Flvcr1, Choline/ethanolamine transporter FLVCR1 in Mus musculus [B2RXV4]

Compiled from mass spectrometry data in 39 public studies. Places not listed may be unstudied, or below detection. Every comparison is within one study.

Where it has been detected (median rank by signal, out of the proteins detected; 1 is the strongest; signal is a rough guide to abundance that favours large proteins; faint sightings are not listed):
  IMG microglial cells: rank 3100 of 7700 (2 studies, 2800 to 3300)
  intestine: rank 2400 of 4500 (1 study)
  BV-2 cells: rank 4000 of 8100 (1 study)
  cultured microglia: rank 4100 of 7000 (1 study)
  MH22a cells: rank 3800 of 6300 (1 study)
  hepatoma cells: rank 4500 of 8600 (1 study)
  CD8+ T cells: rank 4300 of 7500 (2 studies, 3900 to 4700)
  bone marrow-derived macrophages: rank 4000 of 6300 (5 studies, 3300 to 4800)
  embryonic fibroblasts: rank 4500 of 8000 (2 studies)
  pancreatic cancer cells: rank 4500 of 7100 (1 study)
  immortalized bone marrow-derived macrophages: rank 4300 of 6300 (1 study)
  spinal cord stem cell cultures: rank 4800 of 7700 (1 study)
  Neuro-2a cells: rank 4700 of 7200 (2 studies, 4500 to 4900)
  Hepa 1-6 cells: rank 4900 of 7800 (1 study)
  ML-1 cells: rank 4800 of 7100 (1 study)
  hippocampal neurons: rank 5100 of 8000 (1 study)

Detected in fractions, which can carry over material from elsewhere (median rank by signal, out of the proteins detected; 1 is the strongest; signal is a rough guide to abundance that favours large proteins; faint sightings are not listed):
  M1 myeloid leukemia cells, cell surface: rank 81 of 800 (1 study)
  T-cell blasts, T-cell immunological synaptosomes: rank 870 of 3300 (1 study)
  E0771 LM2 cells, plasma membrane: rank 910 of 3300 (1 study)

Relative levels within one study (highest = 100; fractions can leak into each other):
  fractions of 4T1 cells: small extracellular vesicles 100, 2800 g pellet 35, large extracellular vesicles 26, motile vesicles 24, down to blebbisomes 18

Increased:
  primary B cells from mouse lymph nodes; activated vs naive: quantified only in Activated control (n=3)
  splenic CD23+ B cells from mice, purified and stimulated in vitro; TLR9 ligand added vs none, in wild-type B cells stimulated with anti-IgM and anti-CD40: 2.3-fold (n=4)
  splenic CD23+ B cells from mice, purified and stimulated in vitro; TLR9 ligand added vs none, in Rock1 knockout B cells stimulated with anti-IgM and anti-CD40: 2.3-fold (n=4)
  membrane fraction of bone marrow cells from INR leukemic mice co-cultured with bone marrow endothelial cells; Compound 27 Elovl1 inhibitor (7 days) vs vehicle: 2-fold (n=3)
  primary CD4+ T cells from mice transduced with an empty vector; CD3/CD28 activation for 24 h vs non-stimulated, empty vector: 1.9-fold (n=4)
  primary CD4+ T cells from mice transduced with an empty vector; CD3/CD28 activation for 48 h vs non-stimulated, empty vector: 2.5-fold (n=4)
  CD8+ T cells from wild-type mice; CD3/CD28 stimulation for 48 h vs not stimulated, Foxk1 knockout: 2.3-fold (n=4)
  EpCAM+ colonic epithelial cells sorted from distal colon of C57BL/6 mice; wild-type C. rodentium-attached cells (6 dpi) vs uninfected: 2-fold (n=3)
  EpCAM+ colonic epithelial cells sorted from distal colon of C57BL/6 mice; CRM12 C. rodentium-attached cells (6 dpi) vs uninfected: 2.2-fold (n=3)
  mouse embryonic fibroblast (MEF) cells; osmotic stress (sucrose 450 mosm/L, 24 h) vs control medium, both Bpgm knockdown: 4.7-fold (n=5)
  small intestinal crypts of young mice; dietary restriction vs ad libitum feeding: 2.2-fold (n=4)

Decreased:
  primary B cells from mouse lymph nodes, activated in culture; rapamycin vs no rapamycin, both with anti-IgM + anti-CD40 + IL-4: 7.8-fold (n=3)
  in vitro activated cytotoxic T lymphocytes from mouse, maintained in IL-2; Usp30 knockout vs wild type, both restimulated with anti-CD3 for 4.5 h plus cycloheximide: 2.4-fold (n=4)
  allograft tumors of mouse melanoma cells grown in C57BL/6 mice; Ndufs4 knockout vs non-targeting control: 1.7-fold (n=4)

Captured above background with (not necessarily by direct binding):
  anti-HA lysosome immunoprecipitates from mouse Neuro-2a neuroblastoma cells; TMEM192-3xHA anti-HA LysoIP vs untagged background, cells expressing human APOE4: 15-fold (n=3)

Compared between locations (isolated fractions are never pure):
  extracellular vesicles from mouse 4T1 breast cancer cells; MoVes vs small EVs: 3.1-fold lower (n=3)
  Mus musculus T-cell blasts; TIS vs parental cell lysate: 59-fold higher (n=3)
  Mus musculus T-cell blasts; exosomes vs parental cell lysate: 24-fold higher (n=3)
  Mus musculus T-cell blasts; TIS vs parental cell lysate: 26-fold higher (n=3)
  Mus musculus T-cell blasts; exosomes vs parental cell lysate: 25-fold higher (n=3)

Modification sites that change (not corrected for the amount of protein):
  Y22 phosphotyrosine (B2RXV4): mouse NMuMG mammary epithelial cells stably expressing the indicated construct; Fgfr2 lacking exon 18 vs full-length Fgfr2: 1.6-fold higher (n=3)